**RHTO_04202 – TPR repeat containing protein in Rhodotorula toruloides [M7WNP6]**

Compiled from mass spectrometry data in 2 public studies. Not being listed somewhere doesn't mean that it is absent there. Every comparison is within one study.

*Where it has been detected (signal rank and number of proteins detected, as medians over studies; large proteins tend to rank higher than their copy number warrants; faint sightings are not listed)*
  cultured cells; no. 1100 of 2600 (2 studies)

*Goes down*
  Rhodotorula toruloides cells grown on xylose in batch bioreactors | 120 h stationary phase vs 48 h exponential phase | 3.1× (n=3)
  Rhodotorula toruloides cells grown on xylose in batch bioreactors | 168 h late stationary phase vs 48 h exponential phase | 2.8× (n=3)